== Long-chain-fatty-acid--CoA ligase (VIT_02s0025g01410) in Vitis vinifera [D7TVF4] ==

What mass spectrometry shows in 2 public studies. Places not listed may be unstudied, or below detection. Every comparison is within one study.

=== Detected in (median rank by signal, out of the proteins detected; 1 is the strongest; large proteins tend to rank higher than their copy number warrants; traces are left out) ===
- berry skin  rank 340 of 1000 (1 study)
- berry skin (Vitis vinifera with Vitis berlandieri with Vitis riparia)  rank 430 of 1000 (1 study)
- berry skin (Vitis vinifera with Vitis labrusca)  rank 450 of 820 (1 study)
- leaf (Vitis vinifera with Grapevine red blotch virus)  rank 1000 of 3000 (1 study)
- leaf  rank 1200 of 2900 (1 study)
- young leaf  rank 1100 of 2400 (1 study)
- young leaf (Vitis vinifera with Grapevine red blotch virus)  rank 1300 of 2400 (1 study)